## Amuc_0094 Small ribosomal subunit protein bS18 in Akkermansia muciniphila

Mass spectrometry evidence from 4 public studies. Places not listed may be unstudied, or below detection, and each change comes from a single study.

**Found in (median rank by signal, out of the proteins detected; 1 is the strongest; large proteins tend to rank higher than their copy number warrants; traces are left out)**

cultured cells — #240 of 1100 (2 studies, 130 to 340)
feces (Mus musculus with Bacteroides caecimuris with Akkermansia muciniphila) — #2300 of 3900 (1 study)

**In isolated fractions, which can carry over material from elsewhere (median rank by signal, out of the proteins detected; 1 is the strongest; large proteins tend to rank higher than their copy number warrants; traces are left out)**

cultured cells, extracellular vesicles — #280 of 1200 (1 study)

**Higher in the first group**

added Akkermansia muciniphila vs Bacteroides caecimuris alone, in control mice, in feces of gnotobiotic mice colonized with Bacteroides caecimuris: quantified only in wild type, +Akkermansia (n=6)
added Akkermansia muciniphila vs Bacteroides caecimuris alone, in Hsp60-deleted mice, in feces of gnotobiotic mice colonized with Bacteroides caecimuris: quantified only in Hsp60 deletion, +Akkermansia (n=6)

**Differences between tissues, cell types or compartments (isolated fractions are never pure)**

extracellular vesicles vs EV-free supernatant, in secreted fractions of Akkermansia muciniphila culture medium: 2.2x higher (n=3)